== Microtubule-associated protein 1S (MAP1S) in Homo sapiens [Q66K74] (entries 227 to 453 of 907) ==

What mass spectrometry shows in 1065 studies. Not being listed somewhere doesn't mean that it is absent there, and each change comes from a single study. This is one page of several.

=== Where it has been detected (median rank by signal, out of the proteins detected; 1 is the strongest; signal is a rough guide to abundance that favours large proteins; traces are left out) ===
• HFFF2 cells	#1800 of 6700 (1 study)
• Hs 578T cells	#1700 of 5600 (2 studies, 1500 to 1900)
• SK-MEL-28 cells	#1900 of 7000 (2 studies, 1600 to 2100)
• pancreatic duct-like organoids	#1600 of 5200 (2 studies, 1100 to 2100)
• NCI-H2030 cells	#1700 of 5600 (2 studies, 1400 to 2000)
• PSN1 cells	#2100 of 8900 (1 study)
• U937 cells	#1700 of 5800 (5 studies, 1200 to 2000)
• trophectoderm-like cells	#2100 of 8600 (1 study)
• HL-60 cells	#1700 of 5500 (4 studies, 1100 to 2200)
• brown adipocytes	#1300 of 3100 (1 study)
• NB1 cells	#2100 of 8300 (2 studies, 1200 to 3000)
• neural stem cell spheroids	#1200 of 2600 (1 study)
• cultured cancer cells	#2100 of 8300 (1 study)
• bone marrow mesenchymal stem cells	#1700 of 5500 (2 studies, 1300 to 2100)
• peripheral blood leukocytes	#1500 of 4100 (1 study)
• OV81.2 cells	#2000 of 7200 (1 study)
• DKFZ-BT66 cells	#1700 of 5700 (1 study)
• HFFF-TERT fibroblasts (Homo sapiens with Human betaherpesvirus 5)	#1900 of 7000 (2 studies, 1300 to 2600)
• OKF6/TERT1 cells	#1500 of 4100 (1 study)
• LS1034 cells	#2100 of 7900 (1 study)
• lung tumor	#1600 of 4700 (5 studies, 820 to 2000)
• mature monocyte-derived dendritic cells	#1400 of 3800 (1 study)
• RKO cells	#1700 of 5600 (8 studies, middle half 1700 to 1900)
• stem cell-derived cardiomyocyte aggregates	#1500 of 4000 (1 study)
• HFFF-TERT fibroblasts (Homo sapiens with human cytomegalovirus)	#1800 of 5800 (1 study)
• intestinal organoid monolayers (Homo sapiens with microbial community)	#1900 of 6300 (1 study)
• meibomian gland carcinoma cells	#1400 of 3800 (1 study)
• prostate	#1600 of 4700 (2 studies, 1500 to 1800)
• PNT1A cells	#1700 of 5300 (1 study)
• KM12C cells	#2000 of 6800 (1 study)
• HFF-1 cells (Homo sapiens with Human betaherpesvirus 5)	#1700 of 5100 (1 study)
• UM-UC-3 cells	#1500 of 4100 (2 studies, 870 to 2200)
• AsPC-1 cells	#1700 of 5300 (2 studies, 1600 to 1900)
• pancreatic tumor epithelium	#1300 of 3200 (1 study)
• skin fibroblasts	#1500 of 4100 (9 studies, middle half 1200 to 2100)
• oral squamous cell carcinoma tissue	#990 of 1700 (1 study)
• urinary bladder	#1600 of 4600 (1 study)
• naive pluripotent stem cells	#1600 of 4300 (1 study)
• embryoid bodies	#2100 of 7200 (1 study)
• Panc 10.05 cells	#1800 of 5500 (1 study)
• craniopharyngioma	#1500 of 3600 (1 study)
• iPSC-derived midbrain dopaminergic neurons	#2000 of 6800 (2 studies, 1800 to 2200)
• middle temporal gyrus	#1400 of 3200 (1 study)
• glioma stem cells	#2200 of 8500 (2 studies, 1900 to 2600)
• OCI cells	#1300 of 2900 (1 study)
• pericytes (Homo sapiens with Severe acute respiratory syndrome coronavirus 2)	#2000 of 6500 (1 study)
• bone marrow	#1500 of 3800 (2 studies, 1300 to 1800)
• adrenal gland	#1900 of 6300 (3 studies, 1900 to 2200)
• HFFF-TERT fibroblasts	#2000 of 6900 (2 studies, 1400 to 2700)
• monocyte-derived macrophages	#1900 of 5700 (7 studies, 1000 to 2000)
• carotid atherosclerotic plaque	#1600 of 4400 (1 study)
• dental pulp stem cells	#1600 of 4400 (1 study)
• pericytes (Homo sapiens with Human immunodeficiency virus 1 with Severe acute respiratory syndrome coronavirus 2)	#2000 of 6500 (1 study)
• paraganglioma	#1500 of 3500 (1 study)
• pancreas	#1600 of 4400 (4 studies, 1500 to 1800)
• SiHa cells (Homo sapiens with Human papillomavirus type 16)	#1600 of 3900 (1 study)
• glioblastoma tumor	#1400 of 3100 (1 study)
• SKM-1 cells	#1900 of 6000 (1 study)
• colon organoids	#1800 of 5400 (2 studies, 1100 to 2600)
• patient-derived glioblastoma cells	#1600 of 4100 (1 study)
• adipose-derived stem cells	#1400 of 3100 (1 study)
• THP-1 cells	#1700 of 4800 (16 studies, middle half 1100 to 2100)
• HFFF-TERT fibroblasts (Homo sapiens with Vaccinia virus)	#2100 of 6900 (2 studies, 1500 to 2700)
• chronic lymphocytic leukemia cells	#1600 of 3800 (3 studies, 870 to 1600)
• neural progenitor cells	#2000 of 6500 (4 studies, 1300 to 2300)
• U2OS cells	#1900 of 5400 (17 studies, middle half 1500 to 2400)
• A-498 cells	#1800 of 5300 (2 studies, 1500 to 2200)
• melanoma	#2200 of 7300 (3 studies, 1400 to 3000)
• induced regulatory T cells	#1500 of 3500 (1 study)
• low-grade serous ovarian carcinoma cell lines	#1900 of 5500 (1 study)
• OVSAHO cells	#1800 of 5000 (1 study)
• SW1710 cells	#1300 of 2500 (1 study)
• intermediate monocytes	#1600 of 4100 (1 study)
• SK-N-BE(2) cells	#2100 of 6600 (2 studies, 2000 to 2200)
• 1321N1 cells	#2700 of 11000 (1 study)
• tonsil	#1800 of 5000 (1 study)
• brain	#1800 of 4700 (5 studies, 1200 to 2300)
• iPSC-derived cardioids	#1700 of 4600 (1 study)
• tumor-associated macrophages	#1700 of 4700 (2 studies, 550 to 3000)
• cultured adipocytes	#2000 of 6000 (1 study)
• iPSC-derived myoblasts	#1900 of 5700 (1 study)
• LGG275 astrocytoma cells	#1900 of 5300 (1 study)
• Hep3B2.1-7 cells	#2100 of 6600 (1 study)
• KG-1 cells	#2000 of 6000 (1 study)
• AGS cells	#1900 of 5300 (3 studies, 1500 to 2000)
• cancer cell lines	#2200 of 6900 (2 studies, 2100 to 2200)
• MEL202 R625G-DEG cells	#2300 of 7900 (1 study)
• hTERT RPE-1 cells	#2200 of 7100 (3 studies, 2100 to 2800)
• SGBS preadipocytes	#1300 of 2600 (1 study)
• 2102Ep cells	#1500 of 3200 (1 study)
• substantia nigra	#1800 of 5000 (2 studies, 1800 to 1900)
• SKOV3-IP1 cells	#2100 of 6300 (1 study)
• PC-3 cells	#2100 of 6400 (9 studies, middle half 2000 to 2800)
• pancreatic cancer cells	#2200 of 7000 (2 studies, 2100 to 2300)
• monocytes (Homo sapiens with Zika virus)	#1400 of 2800 (1 study)
• HCT116 cells	#2000 of 5800 (27 studies, middle half 1800 to 2500)
• double-positive cells	#2000 of 5800 (1 study)
• cholangiocytes	#2300 of 7500 (1 study)
• OCI-AML2 cells	#1900 of 5200 (2 studies, 1800 to 2100)
• dermal microvascular endothelial cells	#2200 of 6700 (2 studies, 1100 to 3300)
• MV4-11 cells	#2100 of 6300 (6 studies, 760 to 2600)
• WM239A cells	#2200 of 7200 (1 study)
• HEK293 cells	#2200 of 6700 (38 studies, middle half 1800 to 2700)
• platelets	#1600 of 3500 (4 studies, 410 to 1900)
• QBI-293 cells	#2200 of 7000 (1 study)
• 293T cells	#2300 of 7600 (1 study)
• LPS141 cells	#2200 of 6600 (1 study)
• MM6 cells	#2100 of 5900 (1 study)
• SK-N-BE(2) cells (Homo sapiens with Human alphaherpesvirus 3)	#2000 of 5600 (1 study)
• blood	#1600 of 3400 (1 study)
• teratoma	#1600 of 3400 (1 study)
• 293T cells (Homo sapiens with Severe acute respiratory syndrome coronavirus 2)	#2300 of 7600 (1 study)
• KM12L4a cells	#2000 of 5600 (1 study)
• MDA-MB-231 cells	#1900 of 4900 (30 studies, middle half 1500 to 2200)
• U251 cells	#2200 of 6600 (2 studies, 2100 to 2300)
• BJ-5ta cells	#2200 of 6400 (1 study)
• DLD-1 cells	#1800 of 4600 (7 studies, 1600 to 2700)
• SH-SY5Y cells	#2300 of 7500 (12 studies, middle half 1800 to 2600)
• Jurkat cells	#2200 of 6500 (15 studies, middle half 2000 to 2600)
• PL-21 cells	#2100 of 5700 (1 study)
• sensorimotor cortex	#1500 of 3200 (1 study)
• interventricular septum	#2000 of 5400 (1 study)
• lung	#1600 of 3400 (9 studies, middle half 1300 to 1700)
• SK-N-SH cells (Homo sapiens with Severe acute respiratory syndrome coronavirus 2)	#1900 of 4600 (1 study)
• hepatic progenitor cells	#1600 of 3400 (1 study)
• PLB-985 cells	#2100 of 5900 (1 study)
• bone marrow mesenchymal progenitor cells	#1600 of 3500 (1 study)
• Burkitt lymphoma tumor	#1900 of 4900 (1 study)
• A549 cells (Homo sapiens with Influenza B virus)	#2000 of 5300 (1 study)
• cortical neurons	#1300 of 2200 (1 study)
• SCC13 cells	#1800 of 4400 (1 study)
• colon	#1800 of 4400 (7 studies, 1400 to 2800)
• SET-2 cells	#2100 of 5900 (1 study)
• head and neck squamous cell carcinoma tumor	#2700 of 9200 (1 study)
• LNCaP cells	#2200 of 6100 (6 studies, 1700 to 2600)
• iPSC-derived podocytes	#1600 of 3400 (1 study)
• cultured breast cell line	#2300 of 6900 (1 study)
• gastric cancer cell lines	#2400 of 7500 (1 study)
• T-REx-293 cells	#2300 of 7100 (2 studies, 1500 to 3200)
• KM12 cells	#2100 of 5500 (2 studies, 1900 to 2200)
• esophagus	#2200 of 5900 (2 studies, 2000 to 2300)
• GAMG cells	#2300 of 7000 (2 studies, 2200 to 2500)
• monocytes	#1500 of 3000 (3 studies, 1300 to 1800)
• HFF-1 cells	#1900 of 4700 (4 studies, 280 to 2600)
• acute myeloid leukemia cells	#1800 of 4300 (1 study)
• cartilage chondrocytes	#1600 of 3100 (1 study)
• OCI-AML3 cells	#1900 of 4300 (3 studies, 1400 to 2100)
• thoracic aorta	#2300 of 6800 (1 study)
• A549 cells (Homo sapiens with Influenza A virus)	#2400 of 7100 (4 studies, 2200 to 2900)
• myospheres	#1400 of 2500 (1 study)
• myotubes	#1400 of 2500 (3 studies, 710 to 2600)
• dermal fibroblasts	#2100 of 5300 (10 studies, middle half 1500 to 2500)
• melanoma tumor	#1500 of 2700 (1 study)
• neurons	#2200 of 5800 (1 study)
• ReN-derived astrocytes	#1400 of 2300 (1 study)
• SW1463 cells	#2700 of 8600 (1 study)
• high-grade glioma	#1900 of 4600 (1 study)
• RPTEC/TERT1 cells	#1800 of 4000 (1 study)
• metastatic tumor	#1300 of 2100 (1 study)
• SIG-M5 cells	#2200 of 5800 (1 study)
• K029A cells	#2300 of 6600 (1 study)
• myoblasts	#1700 of 3400 (1 study)
• Merkel cell carcinoma xenograft tumor (Homo sapiens with Mus musculus)	#3000 of 11000 (1 study)
• HAP1 cells	#2400 of 7000 (12 studies, middle half 1800 to 2600)
• A549-hACE2 cells	#2400 of 6700 (1 study)
• Capan-2 cells	#2000 of 4900 (1 study)
• LM3 cells	#2100 of 5300 (1 study)
• KBM-7 cells	#2500 of 7500 (1 study)
• A549-hACE2 cells (Homo sapiens with Severe acute respiratory syndrome coronavirus 2)	#2400 of 6700 (1 study)
• thyroid gland	#1900 of 4100 (2 studies, 1800 to 1900)
• foreskin fibroblasts	#2100 of 5100 (2 studies, 1900 to 2300)
• NALM-6 cells	#2600 of 8100 (1 study)
• OPM-2 cells	#2600 of 8100 (1 study)
• HCCLM3 cells	#2200 of 5800 (1 study)
• tear fluid	#1700 of 3200 (2 studies, 1500 to 1800)
• skin	#1900 of 4200 (6 studies, 1700 to 2700)
• HK-2 cells (Homo sapiens with Severe acute respiratory syndrome coronavirus 2)	#1900 of 4300 (1 study)
• pancreatic tumor stroma	#1300 of 1900 (1 study)
• right atrium	#2100 of 5200 (2 studies, 1900 to 2400)
• A673 cells	#2300 of 5900 (2 studies, 1900 to 2700)
• stem cell-derived cerebral organoids	#2200 of 5600 (1 study)
• bone marrow leukemic blasts	#1400 of 2200 (1 study)
• MD55A3 cells	#2600 of 7700 (1 study)
• CD34+ bone marrow cells	#1900 of 4100 (1 study)
• MOLT-4 cells	#2200 of 5600 (2 studies, 1800 to 2700)
• femoral artery	#1800 of 3600 (1 study)
• colon cancer cells	#2300 of 6100 (1 study)
• SD-1 cells	#2300 of 5700 (1 study)
• bone marrow plasma cells	#2100 of 4900 (2 studies)
• frontal cortex	#1900 of 3900 (4 studies, 770 to 2100)
• iPSC-derived dopaminergic neurons	#2800 of 8800 (1 study)
• HEK293T cells	#2300 of 5700 (36 studies, middle half 1900 to 2500)
• activated CD4+ T cells	#1800 of 3400 (1 study)
• placental villi	#1700 of 3200 (1 study)
• bile duct	#2000 of 4600 (1 study)
• low-density neutrophils	#1700 of 3200 (1 study)
• appendix	#1400 of 2000 (1 study)
• myoblasts (Homo sapiens with Zika virus)	#1700 of 3300 (1 study)
• Ramos cells	#2300 of 5500 (4 studies, 1700 to 2400)
• bronchial epithelial cells (Homo sapiens with Severe acute respiratory syndrome coronavirus 2)	#2200 of 5400 (1 study)
• THP-1 cells (Homo sapiens with Semliki Forest virus)	#2100 of 4900 (1 study)
• PC-3 and PC-3M cells	#1600 of 2600 (1 study)
• SK-OV-3 cells	#2100 of 4800 (3 studies, 1600 to 2600)
• AMO-1 cells	#2200 of 5300 (1 study)
• thyroid	#1300 of 1900 (1 study)
• SK-MEL-147 cells	#2700 of 8000 (1 study)
• CD8+ T cell clones	#1600 of 2800 (1 study)
• choroid plexus organoids	#2400 of 6300 (1 study)
• bronchial epithelial cells (Homo sapiens with Severe acute respiratory syndrome-related coronavirus)	#2300 of 5400 (1 study)
• CHLA-266 cells	#1600 of 2700 (1 study)
• H441 cells	#2700 of 7700 (2 studies, 2400 to 3000)
• SK-BR-3 cells	#2300 of 5700 (2 studies, 2100 to 2500)
• HT-1080 cells	#2200 of 5000 (5 studies, 1200 to 2600)
• heart left ventricle	#2500 of 6800 (2 studies, 2100 to 3000)
• podocytes	#1500 of 2400 (1 study)
• olfactory bulb	#1700 of 3000 (2 studies, 1300 to 2200)
• MCF10A cells	#2600 of 7300 (4 studies, 1900 to 3400)
• MOLM-13 cells	#2200 of 4800 (4 studies, 710 to 2700)
• anterior lens capsule	#2300 of 5500 (1 study)
• peripheral blood AML blasts	#2300 of 5500 (1 study)
• Caco-2 cells (Homo sapiens with Severe acute respiratory syndrome coronavirus 2)	#2200 of 5100 (4 studies, 2000 to 2800)
• Flp-In 293 cells	#2700 of 7700 (1 study)
• LUHMES cells	#2100 of 4700 (2 studies, 1300 to 3000)
• OVCAR-8 cells	#2500 of 6300 (2 studies, 2100 to 2900)
• bronchial epithelial cells	#2300 of 5500 (1 study)
• patient-derived tumoroids	#2600 of 6600 (1 study)
• right atrial appendage	#2000 of 3900 (1 study)